Title: KIF13B, Kinesin family member 13B in Bos taurus [E1BGB0]

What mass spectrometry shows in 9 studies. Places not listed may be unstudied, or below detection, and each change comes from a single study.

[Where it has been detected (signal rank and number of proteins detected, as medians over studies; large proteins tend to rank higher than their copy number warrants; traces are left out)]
kidney: no. 470 of 5200 (1 study)
embryo: no. 950 of 1700 (1 study)
arcuate nucleus: no. 1600 of 4300 (1 study)
8-12 cell embryo: no. 1100 of 1600 (1 study)
peripheral blood lymphocytes: no. 1200 of 1900 (1 study)
anterior pituitary: no. 1800 of 3800 (1 study)
testis: no. 2200 of 4400 (1 study)
submandibular gland: no. 1900 of 3100 (1 study)
granulosa cells: no. 2600 of 4100 (1 study)